B3KY60, cDNA FLJ16777 fis, clone BRHIP2029567, highly similar to Cell division cycle 5-like protein, Homo sapiens

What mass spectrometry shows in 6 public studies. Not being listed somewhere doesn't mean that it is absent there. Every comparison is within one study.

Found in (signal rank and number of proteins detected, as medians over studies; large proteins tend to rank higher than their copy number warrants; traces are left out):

- T2 cells	no. 870 of 4700 (1 study)
- craniopharyngioma	no. 1500 of 5300 (1 study)
- coronary artery smooth muscle cells	no. 1300 of 3600 (2 studies, 870 to 1800)
- hTERT-BJ-5ta fibroblasts	no. 1400 of 2300 (1 study)
- gingival fibroblasts (Homo sapiens with Human alphaherpesvirus 1)	no. 2500 of 5200 (1 study)